Title: Membrane-fraction proteome of leukemic mouse bone marrow cells co-cultured with marrow endothelial cells, vehicle 3 days [1-288 of 8940]

Bone marrow pooled from Idh1 R132H, Npm1c, Nras G12D mice, a model of acute myeloid leukemia, was grown on bone marrow endothelial cells with DMSO vehicle for 3 days. A commercial kit then separated membrane and cytoplasmic fractions, and this page shows the membrane fraction.

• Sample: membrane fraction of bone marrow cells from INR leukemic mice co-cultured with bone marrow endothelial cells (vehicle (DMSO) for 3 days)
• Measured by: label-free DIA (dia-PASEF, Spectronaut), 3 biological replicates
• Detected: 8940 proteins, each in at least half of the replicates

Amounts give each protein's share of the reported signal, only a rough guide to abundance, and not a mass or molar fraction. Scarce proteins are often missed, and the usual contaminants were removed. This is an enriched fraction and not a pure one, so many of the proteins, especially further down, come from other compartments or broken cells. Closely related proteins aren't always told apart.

Atp5f1a (ATP synthase F(1) complex subunit alpha, mitochondrial): 0.64%, usual location: mitochondrion and cell membrane; Hsp90b1 (Endoplasmin): 0.63%, usual location: endoplasmic reticulum and sarcoplasmic reticulum lumen; Pdia3 (Protein disulfide-isomerase A3): 0.6%, usual location: endoplasmic reticulum and melanosome; Atp5f1b (ATP synthase F(1) complex catalytic subunit beta, mitochondrial): 0.6%, usual location: mitochondrion; Ppia (Peptidyl-prolyl cis-trans isomerase A): 0.5%, usual location: cytoplasm and secreted; Hspa5 (Endoplasmic reticulum chaperone BiP): 0.48%, usual location: endoplasmic reticulum and melanosome; Actb (Actin, cytoplasmic 1): 0.47%, usual location: cytoplasm and cytoskeleton; H2ac20/Hist2h2aa1 (Histone H2A type 2-C): 0.46%, usual location: nucleus and chromosome; Hspa9 (Stress-70 protein, mitochondrial): 0.45%, usual location: mitochondrion and nucleus; Calr (Calreticulin): 0.44%, usual location: endoplasmic reticulum and cytoplasm; Cs (Citrate synthase, mitochondrial): 0.44%, usual location: mitochondrion; Hsp90ab1 (Heat shock protein HSP 90-beta): 0.43%, usual location: cytoplasm and melanosome; Ctsg (Cathepsin G): 0.43%, usual location: cell membrane and cytoplasmic granule; Pdia6 (Protein disulfide-isomerase A6): 0.43%, usual location: endoplasmic reticulum and cell membrane; Mdh2 (Malate dehydrogenase, mitochondrial): 0.42%, usual location: mitochondrion.
Slc25a5 (ADP/ATP translocase 2): 0.39%, usual location: mitochondrion and membrane; Tuba1b (Tubulin alpha-1B chain): 0.38%, usual location: cytoplasm and cytoskeleton; Hspd1 (60 kDa heat shock protein, mitochondrial): 0.38%, usual location: mitochondrion; Aldh2 (Aldehyde dehydrogenase, mitochondrial): 0.36%, usual location: mitochondrion; Eef1a1 (Elongation factor 1-alpha 1): 0.35%, usual location: cytoplasm and nucleus; Rtn4 (Reticulon-4): 0.35%, usual location: endoplasmic reticulum and cell membrane; Rpn1 (Dolichyl-diphosphooligosaccharide--protein glycosyltransferase subunit 1): 0.35%, usual location: endoplasmic reticulum; P4hb (Protein disulfide-isomerase): 0.35%, usual location: endoplasmic reticulum and melanosome; Hspa8 (Heat shock cognate 71 kDa protein): 0.34%, usual location: cytoplasm and melanosome; H4c1 (Histone H4): 0.34%, usual location: nucleus and chromosome; Got2 (Aspartate aminotransferase, mitochondrial): 0.33%, usual location: mitochondrion and cell membrane; Shmt2 (Serine hydroxymethyltransferase, mitochondrial): 0.33%, usual location: mitochondrion and cytoplasm; Hnrnpa3 (Heterogeneous nuclear ribonucleoprotein A3): 0.32%, usual location: nucleus; Pkm (Pyruvate kinase PKM): 0.28%, usual location: cytoplasm and nucleus; Hnrnpa1 (Heterogeneous nuclear ribonucleoprotein A1): 0.28%, usual location: nucleus and cytoplasm.
Ldha (L-lactate dehydrogenase A chain): 0.27%, usual location: cytoplasm; Hspe1 (10 kDa heat shock protein, mitochondrial): 0.27%, usual location: mitochondrion; Aldoa (Fructose-bisphosphate aldolase A): 0.26%, usual location: cytoplasm and myofibril; Eno1 (Alpha-enolase): 0.26%, usual location: cytoplasm and cell membrane; Gapdh (Glyceraldehyde-3-phosphate dehydrogenase): 0.26%, usual location: cytoplasm and cytosol; Rdx (Radixin): 0.25%, usual location: cell membrane and cytoplasm; Rpn2 (Dolichyl-diphosphooligosaccharide--protein glycosyltransferase subunit 2): 0.25%, usual location: endoplasmic reticulum; Esyt1 (Extended synaptotagmin-1): 0.25%, usual location: endoplasmic reticulum and cell membrane; Cox4i1 (Cytochrome c oxidase subunit 4 isoform 1, mitochondrial): 0.24%, usual location: mitochondrion; Canx (Calnexin): 0.24%, usual location: endoplasmic reticulum and mitochondrion; Slc25a3 (Solute carrier family 25 member 3): 0.23%, usual location: mitochondrion; Gnai2 (Guanine nucleotide-binding protein G(i) subunit alpha-2): 0.23%, usual location: cytoplasm and cytoskeleton; Anxa2 (Annexin A2): 0.23%, usual location: secreted and extracellular space; Ddost (Dolichyl-diphosphooligosaccharide--protein glycosyltransferase 48 kDa subunit): 0.23%, usual location: endoplasmic reticulum; Tagln2 (Transgelin-2): 0.22%.
Hm13 (Signal peptide peptidase): 0.22%, usual location: endoplasmic reticulum and membrane; Vdac2 (Non-selective voltage-gated ion channel VDAC2): 0.22%, usual location: mitochondrion and membrane; Ganab (Neutral alpha-glucosidase AB): 0.22%, usual location: endoplasmic reticulum and Golgi; H1-4 (Histone H1.4): 0.21%, usual location: nucleus and chromosome; Pgk1 (Phosphoglycerate kinase 1): 0.21%, usual location: cytoplasm and cytosol; H2-K1 (H-2 class I histocompatibility antigen, K-B alpha chain): 0.21%, usual location: membrane; H2-D1 (H-2 class I histocompatibility antigen, D-B alpha chain): 0.21%, usual location: membrane; Rps27a (Ubiquitin-ribosomal protein eS31 fusion protein): 0.21%, usual location: cytoplasm and nucleus; H2bc7/H2bc12 (Histone H2B type 1-F/J/L): 0.21%, usual location: nucleus and chromosome; Tubb4b (Tubulin beta-4B chain): 0.21%, usual location: cytoplasm and cytoskeleton; Atp5f1c (ATP synthase F(1) complex subunit gamma, mitochondrial): 0.21%, usual location: mitochondrion; Ywhaz (14-3-3 protein zeta/delta): 0.2%, usual location: cytoplasm and melanosome; Gnb1 (Guanine nucleotide-binding protein G(I)/G(S)/G(T) subunit beta-1): 0.2%; Aco2 (Aconitate hydratase, mitochondrial): 0.2%, usual location: mitochondrion; Sdha (Succinate dehydrogenase [ubiquinone] flavoprotein subunit, mitochondrial): 0.2%, usual location: mitochondrion.
Nme1 (Nucleoside diphosphate kinase A): 0.2%, usual location: cytoplasm and nucleus; Phb1 (Prohibitin 1): 0.2%, usual location: mitochondrion and nucleus; Atp5po (ATP synthase peripheral stalk subunit OSCP, mitochondrial): 0.2%, usual location: mitochondrion; Oat (Ornithine aminotransferase, mitochondrial): 0.2%, usual location: mitochondrion; Stom (Stomatin): 0.19%, usual location: cell membrane and cytoplasm; Tmed9 (Transmembrane emp24 domain-containing protein 9): 0.19%, usual location: endoplasmic reticulum and Golgi; Phb2 (Prohibitin-2): 0.19%, usual location: mitochondrion and cytoplasm; Vdac1 (Non-selective voltage-gated ion channel VDAC1): 0.19%, usual location: mitochondrion and cell membrane; Vim (Vimentin): 0.19%, usual location: cytoplasm and cytoskeleton; H1-3 (Histone H1.3): 0.19%, usual location: nucleus and chromosome; Vcp (Transitional endoplasmic reticulum ATPase): 0.18%, usual location: cytoplasm and cytosol; Hnrnpa2b1 (Heterogeneous nuclear ribonucleoproteins A2/B1): 0.18%, usual location: nucleus and nucleoplasm; Tmed10 (Transmembrane emp24 domain-containing protein 10): 0.18%, usual location: endoplasmic reticulum and Golgi; Atp5mg (ATP synthase F(0) complex subunit g, mitochondrial): 0.18%, usual location: mitochondrion; Serpinh1 (Serpin H1): 0.18%, usual location: endoplasmic reticulum.
Rab5c (Ras-related protein Rab-5C): 0.17%, usual location: cell membrane and early endosome membrane; Sdhb (Succinate dehydrogenase [ubiquinone] iron-sulfur subunit, mitochondrial): 0.17%, usual location: mitochondrion; Mcm2 (DNA replication licensing factor MCM2): 0.17%, usual location: nucleus and chromosome; Eef2 (Elongation factor 2): 0.17%, usual location: cytoplasm and nucleus; Atp1a2 (Sodium/potassium-transporting ATPase subunit alpha-2): 0.17%, usual location: membrane and cell membrane; Ppib (Peptidyl-prolyl cis-trans isomerase B): 0.17%, usual location: endoplasmic reticulum and melanosome; Ssr1 (Translocon-associated protein subunit alpha): 0.17%, usual location: endoplasmic reticulum; Lamp1 (Lysosome-associated membrane glycoprotein 1): 0.17%, usual location: lysosome and endosome membrane; Ctsb (Cathepsin B): 0.17%, usual location: lysosome and melanosome; Trap1 (Heat shock protein 75 kDa, mitochondrial): 0.17%, usual location: mitochondrion; Tkt (Transketolase): 0.17%; Erp29 (Endoplasmic reticulum resident protein 29): 0.16%, usual location: endoplasmic reticulum and melanosome; Sod2 (Superoxide dismutase [Mn], mitochondrial): 0.16%, usual location: mitochondrion; Cycs (Cytochrome c, somatic): 0.16%, usual location: mitochondrion; Atp5pb (ATP synthase peripheral stalk subunit b, mitochondrial): 0.16%, usual location: mitochondrion.
Ugt1a7 (UDP-glucuronosyltransferase 1A7): 0.16%, usual location: endoplasmic reticulum; Pls3 (Plastin-3): 0.16%, usual location: cytoplasm; Msn (Moesin): 0.16%, usual location: cell membrane and cytoplasm; Prdx1 (Peroxiredoxin-1): 0.15%, usual location: cytoplasm; Ctsd (Cathepsin D): 0.15%, usual location: lysosome and melanosome; Mtco2 (Cytochrome c oxidase subunit 2): 0.15%, usual location: mitochondrion; Etfb (Electron transfer flavoprotein subunit beta): 0.15%, usual location: mitochondrion; Lcp1 (Plastin-2): 0.15%, usual location: cytoplasm and cytoskeleton; Pdia4 (Protein disulfide-isomerase A4): 0.15%, usual location: endoplasmic reticulum and melanosome; Cltc (Clathrin heavy chain 1): 0.15%, usual location: cytoplasmic vesicle membrane and membrane; Uqcrc1 (Cytochrome b-c1 complex subunit 1, mitochondrial): 0.15%, usual location: mitochondrion; Ero1a (ERO1-like protein alpha): 0.15%, usual location: endoplasmic reticulum and Golgi; Pabpc1 (Polyadenylate-binding protein 1): 0.14%, usual location: cytoplasm and stress granule; Acadl (Long-chain specific acyl-CoA dehydrogenase, mitochondrial): 0.14%, usual location: mitochondrion; Idh3a (Isocitrate dehydrogenase [NAD] subunit alpha, mitochondrial): 0.14%, usual location: mitochondrion.
Ctsz (Cathepsin Z): 0.14%, usual location: lysosome; Cyb5r3 (NADH-cytochrome b5 reductase 3): 0.14%, usual location: endoplasmic reticulum and mitochondrion; Etfa (Electron transfer flavoprotein subunit alpha, mitochondrial): 0.14%, usual location: mitochondrion; Tpi1 (Triosephosphate isomerase): 0.14%, usual location: cytoplasm; Lman2 (Vesicular integral-membrane protein VIP36): 0.14%, usual location: Golgi; Fh (Fumarate hydratase, mitochondrial): 0.14%, usual location: mitochondrion and cytoplasm; Scp2 (Sterol carrier protein 2): 0.14%, usual location: cytoplasm and peroxisome; Atp2a2 (Sarcoplasmic/endoplasmic reticulum calcium ATPase 2): 0.13%, usual location: endoplasmic reticulum and sarcoplasmic reticulum membrane; Dlst (Dihydrolipoyllysine-residue succinyltransferase component of 2-oxoglutarate dehydrogenase complex, mitochondrial): 0.13%, usual location: mitochondrion and nucleus; Hyou1 (Hypoxia up-regulated protein 1): 0.13%, usual location: endoplasmic reticulum; Hnrnpu (Heterogeneous nuclear ribonucleoprotein U): 0.13%, usual location: nucleus and chromosome; Rab11b (Ras-related protein Rab-11B): 0.13%, usual location: recycling endosome membrane and cytoplasmic vesicle; Slc3a2 (Amino acid transporter heavy chain SLC3A2): 0.13%, usual location: apical cell membrane and cell membrane; Cd68 (Macrosialin): 0.13%, usual location: endosome membrane and lysosome; Rack1 (Small ribosomal subunit protein RACK1): 0.13%, usual location: cell membrane and cytoplasm.
Pfn1 (Profilin-1): 0.13%, usual location: cytoplasm and cytoskeleton; Rac1 (Ras-related C3 botulinum toxin substrate 1): 0.12%, usual location: cell membrane and melanosome; Hk1 (Hexokinase-1): 0.12%, usual location: mitochondrion and cytoplasm; Idh2 (Isocitrate dehydrogenase [NADP], mitochondrial): 0.12%, usual location: mitochondrion; Slc25a4 (ADP/ATP translocase 1): 0.12%, usual location: mitochondrion and membrane; Hsp90aa1 (Heat shock protein HSP 90-alpha): 0.12%, usual location: nucleus and cytoplasm; Glud1 (Glutamate dehydrogenase 1, mitochondrial): 0.12%, usual location: mitochondrion and endoplasmic reticulum; Sfxn1 (Sideroflexin-1): 0.12%, usual location: mitochondrion; Uggt1 (UDP-glucose:glycoprotein glucosyltransferase 1): 0.12%, usual location: endoplasmic reticulum; Eif4a2 (Eukaryotic initiation factor 4A-II): 0.12%; Prdx5 (Peroxiredoxin-5, mitochondrial): 0.12%, usual location: mitochondrion and cytoplasm; Ogdh (2-oxoglutarate dehydrogenase complex component E1): 0.12%, usual location: mitochondrion and nucleus; Gng12 (Guanine nucleotide-binding protein G(I)/G(S)/G(O) subunit gamma-12): 0.12%, usual location: cell membrane; Arf1 (ADP-ribosylation factor 1): 0.12%, usual location: Golgi and synapse; Bsg (Basigin): 0.12%, usual location: cell membrane and photoreceptor inner segment.
Tmem43 (Transmembrane protein 43): 0.12%, usual location: endoplasmic reticulum and nucleus; Oxct1 (Succinyl-CoA:3-ketoacid coenzyme A transferase 1, mitochondrial): 0.12%, usual location: mitochondrion; Atp1a1 (Sodium/potassium-transporting ATPase subunit alpha-1): 0.12%, usual location: cell membrane and basolateral cell membrane; Lgals1 (Galectin-1): 0.12%, usual location: secreted and extracellular space; Arhgdia (Rho GDP-dissociation inhibitor 1): 0.12%, usual location: cytoplasm; Msmo1 (Methylsterol monooxygenase 1): 0.12%, usual location: endoplasmic reticulum; Rab1a (Ras-related protein Rab-1A): 0.12%, usual location: Golgi and endoplasmic reticulum; Hgsnat (Heparan-alpha-glucosaminide N-acetyltransferase): 0.11%, usual location: lysosome; Stt3a (Dolichyl-diphosphooligosaccharide--protein glycosyltransferase subunit STT3A): 0.11%, usual location: endoplasmic reticulum; Gnai3 (Guanine nucleotide-binding protein G(i) subunit alpha-3): 0.11%, usual location: cytoplasm and cell membrane; Atp2a3 (Sarcoplasmic/endoplasmic reticulum calcium ATPase 3): 0.11%, usual location: endoplasmic reticulum and sarcoplasmic reticulum membrane; Prkcsh (Glucosidase 2 subunit beta): 0.11%, usual location: endoplasmic reticulum; Ddx5 (Probable ATP-dependent RNA helicase DDX5): 0.11%, usual location: nucleus and nucleolus; Gpd2 (Glycerol-3-phosphate dehydrogenase, mitochondrial): 0.11%, usual location: mitochondrion; Rab7a (Ras-related protein Rab-7a): 0.11%, usual location: cytoplasmic vesicle and phagosome membrane.
Arl8b (ADP-ribosylation factor-like protein 8B): 0.11%, usual location: late endosome membrane and lysosome; Pdhb (Pyruvate dehydrogenase E1 component subunit beta, mitochondrial): 0.11%, usual location: mitochondrion; Erap1 (Endoplasmic reticulum aminopeptidase 1): 0.11%, usual location: endoplasmic reticulum; Hspa2 (Heat shock-related 70 kDa protein 2): 0.11%, usual location: cytoplasm and cytoskeleton; Npm1 (Nucleophosmin): 0.11%, usual location: nucleus and nucleolus; Nomo1 (BOS complex subunit NOMO1): 0.11%, usual location: endoplasmic reticulum; Dad1 (Dolichyl-diphosphooligosaccharide--protein glycosyltransferase subunit DAD1): 0.11%, usual location: endoplasmic reticulum; Hspa1b (Heat shock 70 kDa protein 1B): 0.11%, usual location: cytoplasm and cytoskeleton; Fam162a (Protein FAM162A): 0.11%, usual location: mitochondrion; Dhrs1 (Dehydrogenase/reductase SDR family member 1): 0.11%, usual location: endoplasmic reticulum; Ran (GTP-binding nuclear protein Ran): 0.11%, usual location: nucleus and cytoplasm; Pck2 (Phosphoenolpyruvate carboxykinase [GTP], mitochondrial): 0.11%, usual location: mitochondrion; Mthfd1l (Monofunctional C1-tetrahydrofolate synthase, mitochondrial): 0.11%, usual location: mitochondrion; Sting1 (Stimulator of interferon genes protein): 0.11%, usual location: endoplasmic reticulum and cytoplasm; Rps15a (Small ribosomal subunit protein uS8): 0.11%, usual location: cytoplasm and nucleus.
P10404 (MLV-related proviral Env polyprotein): 0.11%, usual location: virion membrane and cell membrane; Rpsa (Small ribosomal subunit protein uS2): 0.11%, usual location: cell membrane and cytoplasm; Acat1 (Acetyl-CoA acetyltransferase, mitochondrial): 0.11%, usual location: mitochondrion; Rab27a (Ras-related protein Rab-27A): 0.11%, usual location: membrane and melanosome; Ssr4 (Translocon-associated protein subunit delta): 0.11%, usual location: endoplasmic reticulum; H3c1 (Histone H3.1): 0.11%, usual location: nucleus and chromosome; Lman1 (Protein ERGIC-53): 0.11%, usual location: endoplasmic reticulum and Golgi; Eno3 (Beta-enolase): 0.11%, usual location: cytoplasm; Hnrnpk (Heterogeneous nuclear ribonucleoprotein K): 0.11%, usual location: cytoplasm and nucleus; Aldh1b1 (Aldehyde dehydrogenase X, mitochondrial): 0.11%, usual location: mitochondrion; Colgalt1 (Procollagen galactosyltransferase 1): 0.1%, usual location: endoplasmic reticulum; Arl6ip5 (PRA1 family protein 3): 0.1%, usual location: endoplasmic reticulum and cell membrane; Ak2 (Adenylate kinase 2, mitochondrial): 0.1%, usual location: mitochondrion; Atp6v1a (V-type proton ATPase catalytic subunit A): 0.1%, usual location: cytoplasm and cytosol; Fbl (rRNA 2'-O-methyltransferase fibrillarin): 0.1%, usual location: nucleus and nucleolus.
Vat1 (Synaptic vesicle membrane protein VAT-1 homolog): 0.1%, usual location: cytoplasm and mitochondrion; Sec61a1 (Protein transport protein Sec61 subunit alpha isoform 1): 0.1%, usual location: endoplasmic reticulum; Gusb (Beta-glucuronidase): 0.1%, usual location: lysosome and endoplasmic reticulum; Pdha1 (Pyruvate dehydrogenase E1 component subunit alpha, somatic form, mitochondrial): 0.1%, usual location: mitochondrion; Rab2a (Ras-related protein Rab-2A): 0.1%, usual location: endoplasmic reticulum and melanosome; Glb1 (Beta-galactosidase): 0.1%, usual location: lysosome; Por (NADPH--cytochrome P450 reductase): 0.099%, usual location: endoplasmic reticulum; Pcbp1 (Poly(rC)-binding protein 1): 0.099%, usual location: nucleus and cytoplasm; Ckap4 (Cytoskeleton-associated protein 4): 0.098%, usual location: endoplasmic reticulum and cell membrane; Eif4a1 (Eukaryotic initiation factor 4A-I): 0.098%, usual location: cytoplasm and perinuclear region; Prdx3 (Thioredoxin-dependent peroxide reductase, mitochondrial): 0.098%, usual location: mitochondrion and cytoplasm; Lss (Lanosterol synthase): 0.098%, usual location: endoplasmic reticulum; Tapbp (Tapasin): 0.098%, usual location: endoplasmic reticulum; Arpc4 (Actin-related protein 2/3 complex subunit 4): 0.097%, usual location: cytoplasm and cytoskeleton; Itgb2 (Integrin beta-2): 0.097%, usual location: cell membrane and membrane raft.
Nsdhl (Sterol-4-alpha-carboxylate 3-dehydrogenase, decarboxylating): 0.097%, usual location: endoplasmic reticulum and lipid droplet; Atp1b3 (Sodium/potassium-transporting ATPase subunit beta-3): 0.097%, usual location: apical cell membrane and basolateral cell membrane; Tmx3 (Protein disulfide-isomerase TMX3): 0.096%, usual location: endoplasmic reticulum; Rhoc (Rho-related GTP-binding protein RhoC): 0.096%, usual location: cell membrane and cleavage furrow; Pcbp2 (Poly(rC)-binding protein 2): 0.096%, usual location: nucleus and cytoplasm; Hsd17b10 (3-hydroxyacyl-CoA dehydrogenase type-2): 0.096%, usual location: mitochondrion; Actg1 (Actin, cytoplasmic 2): 0.096%, usual location: cytoplasm and cytoskeleton; Bcap31 (B-cell receptor-associated protein 31): 0.096%, usual location: endoplasmic reticulum; Pcna (Proliferating cell nuclear antigen): 0.095%, usual location: nucleus; Taldo1 (Transaldolase): 0.095%, usual location: nucleus and cytoplasm; Dld (Dihydrolipoyl dehydrogenase, mitochondrial): 0.094%, usual location: mitochondrion and nucleus; Hsd17b12 (Very-long-chain 3-oxoacyl-CoA reductase): 0.094%, usual location: endoplasmic reticulum; Actn1 (Alpha-actinin-1): 0.094%, usual location: cytoplasm and cytoskeleton; Rpl10a (Large ribosomal subunit protein uL1): 0.093%, usual location: cytoplasm; Slc25a24 (Mitochondrial adenyl nucleotide antiporter SLC25A24): 0.092%, usual location: mitochondrion.
Tufm (Elongation factor Tu, mitochondrial): 0.092%, usual location: mitochondrion; Rdh11 (Retinol dehydrogenase 11): 0.092%, usual location: endoplasmic reticulum; Me2 (NAD-dependent malic enzyme, mitochondrial): 0.091%, usual location: mitochondrion; Surf4 (Surfeit locus protein 4): 0.09%, usual location: endoplasmic reticulum and Golgi; S100a10 (Protein S100-A10): 0.09%; Lrrc59 (Leucine-rich repeat-containing protein 59): 0.089%, usual location: microsome membrane and endoplasmic reticulum; Txndc5 (Thioredoxin domain-containing protein 5): 0.089%, usual location: endoplasmic reticulum; Rap1b (Ras-related protein Rap-1b): 0.089%, usual location: cell membrane and cytoplasm; Rab8a (Ras-related protein Rab-8A): 0.088%, usual location: cell membrane and Golgi; Hsd17b11 (Estradiol 17-beta-dehydrogenase 11): 0.088%, usual location: endoplasmic reticulum and lipid droplet; Hadha (Trifunctional enzyme subunit alpha, mitochondrial): 0.087%, usual location: mitochondrion; C1qbp (Complement component 1 Q subcomponent-binding protein, mitochondrial): 0.086%, usual location: mitochondrion and nucleus; Ddx17 (Probable ATP-dependent RNA helicase DDX17): 0.086%, usual location: nucleus and nucleolus; Atp5mf (ATP synthase F(0) complex subunit f, mitochondrial): 0.085%, usual location: mitochondrion; Uqcrc2 (Cytochrome b-c1 complex subunit 2, mitochondrial): 0.085%, usual location: mitochondrion.
P4ha1 (Prolyl 4-hydroxylase subunit alpha-1): 0.084%, usual location: endoplasmic reticulum; Aifm1 (Apoptosis-inducing factor 1, mitochondrial): 0.084%, usual location: mitochondrion and cytoplasm; Tln1 (Talin-1): 0.083%, usual location: cell projection and ruffle membrane; Cers2 (Ceramide synthase 2): 0.083%, usual location: endoplasmic reticulum; Lonp1 (Lon protease homolog, mitochondrial): 0.083%, usual location: mitochondrion; Slc25a12 (Electrogenic aspartate/glutamate antiporter SLC25A12, mitochondrial): 0.083%, usual location: mitochondrion; Rtn3 (Reticulon-3): 0.083%, usual location: endoplasmic reticulum and Golgi; Sec11a (Signal peptidase complex catalytic subunit SEC11A): 0.082%, usual location: endoplasmic reticulum; Sypl1 (Synaptophysin-like protein 1): 0.081%, usual location: cytoplasmic vesicle membrane and melanosome; Prdx6 (Peroxiredoxin-6): 0.081%, usual location: cytoplasm and lysosome; Tor1aip1 (Torsin-1A-interacting protein 1): 0.081%, usual location: nucleus; Itgb1 (Integrin beta-1): 0.08%, usual location: cell membrane and cell projection; Rps3 (Small ribosomal subunit protein uS3): 0.08%, usual location: cytoplasm and nucleus; Cd47 (Leukocyte surface antigen CD47): 0.08%, usual location: cell membrane; Rrbp1 (Ribosome-binding protein 1): 0.08%, usual location: endoplasmic reticulum.
Atp5if1 (ATPase inhibitor, mitochondrial): 0.08%, usual location: mitochondrion; Hadhb (Trifunctional enzyme subunit beta, mitochondrial): 0.08%, usual location: mitochondrion and endoplasmic reticulum; Ftl1 (Ferritin light chain 1): 0.08%, usual location: cytoplasm and cytoplasmic vesicle; B3galt5 (Beta-1,3-galactosyltransferase 5): 0.079%, usual location: Golgi; Lnpep (Leucyl-cystinyl aminopeptidase): 0.079%, usual location: cell membrane and endomembrane system; Atp6v1b2 (V-type proton ATPase subunit B, brain isoform): 0.079%, usual location: apical cell membrane and melanosome; Bcat2 (Branched-chain-amino-acid aminotransferase, mitochondrial): 0.079%, usual location: mitochondrion; Rab6a (Ras-related protein Rab-6A): 0.078%, usual location: Golgi and cytoplasmic vesicle; Rpl6 (Large ribosomal subunit protein eL6): 0.077%, usual location: cytoplasm and cytosol; Ndufa9 (NADH dehydrogenase [ubiquinone] 1 alpha subcomplex subunit 9, mitochondrial): 0.077%, usual location: mitochondrion; Ptrh2 (Peptidyl-tRNA hydrolase 2, mitochondrial): 0.077%, usual location: mitochondrion; F13a1 (Coagulation factor XIII A chain): 0.077%, usual location: cytoplasm and secreted; Srsf3 (Serine/arginine-rich splicing factor 3): 0.077%, usual location: nucleus and cytoplasm; Tubb5 (Tubulin beta-5 chain): 0.076%, usual location: cytoplasm and cytoskeleton; Plgrkt (Plasminogen receptor (KT)): 0.076%, usual location: cell membrane.
Lrpprc (Leucine-rich PPR motif-containing protein, mitochondrial): 0.076%, usual location: mitochondrion and nucleus; Tecr (Very-long-chain enoyl-CoA reductase): 0.076%, usual location: endoplasmic reticulum; Srsf2 (Serine/arginine-rich splicing factor 2): 0.075%, usual location: nucleus and nucleoplasm; Cdc42 (Cell division control protein 42 homolog): 0.075%, usual location: cell membrane and midbody; Rab18 (Ras-related protein Rab-18): 0.075%, usual location: endoplasmic reticulum and Golgi; Mtdh (Protein LYRIC): 0.075%, usual location: endoplasmic reticulum and nucleus; Myh9 (Myosin-9): 0.074%, usual location: cytoplasm and cytoskeleton; Kpnb1 (Importin subunit beta-1): 0.074%, usual location: cytoplasm and nucleus; H1-5 (Histone H1.5): 0.074%, usual location: nucleus and chromosome; Gpi (Glucose-6-phosphate isomerase): 0.074%, usual location: cytoplasm and secreted; Ephx1 (Epoxide hydrolase 1): 0.074%, usual location: microsome membrane and endoplasmic reticulum; Tfrc (Transferrin receptor protein 1): 0.074%, usual location: cell membrane and melanosome; Acads (Short-chain specific acyl-CoA dehydrogenase, mitochondrial): 0.073%, usual location: mitochondrion; Rps2 (Small ribosomal subunit protein uS5): 0.073%, usual location: cytoplasm and nucleus; Rab14 (Ras-related protein Rab-14): 0.073%, usual location: recycling endosome and early endosome membrane.
Rpl3 (Large ribosomal subunit protein uL3): 0.072%, usual location: nucleus and nucleolus; Rpl12 (Large ribosomal subunit protein uL11): 0.072%, usual location: cytoplasm; Lgals9 (Galectin-9): 0.072%, usual location: cytoplasm and nucleus; Plec (Plectin): 0.072%, usual location: cytoplasm and cytoskeleton; Ndufa4 (Cytochrome c oxidase subunit NDUFA4): 0.072%, usual location: mitochondrion; Sun2 (SUN domain-containing protein 2): 0.072%, usual location: nucleus and endosome membrane; Bphl (Serine hydrolase BPHL): 0.071%, usual location: mitochondrion; Far1 (Fatty acyl-CoA reductase 1): 0.071%, usual location: peroxisome; Anxa3 (Annexin A3): 0.07%; Acta1 (Actin, alpha skeletal muscle): 0.07%, usual location: cytoplasm and cytoskeleton; Vdac3 (Non-selective voltage-gated ion channel VDAC3): 0.07%, usual location: mitochondrion and membrane; Iars2 (Isoleucine--tRNA ligase, mitochondrial): 0.07%, usual location: mitochondrion; Psma1 (Proteasome subunit alpha type-1): 0.07%, usual location: cytoplasm and nucleus; Ncl (Nucleolin): 0.069%, usual location: nucleus and nucleolus; Emd (Emerin): 0.069%, usual location: nucleus.
Rpl22 (Large ribosomal subunit protein eL22): 0.069%, usual location: cytoplasm; Erp44 (Endoplasmic reticulum resident protein 44): 0.069%, usual location: endoplasmic reticulum; Cyrib (CYFIP-related Rac1 interactor B): 0.069%, usual location: membrane and mitochondrion.

Mitochondrial proteins (ATP synthase, Hspa9, citrate synthase) and endoplasmic reticulum proteins (endoplasmin, BiP, calreticulin, oligosaccharyltransferase subunits) lead. This shows that the fraction collects internal membranes as well as plasma membrane. Cathepsin G points to granulocytic cells, and endothelial feeder cells may contribute some proteins.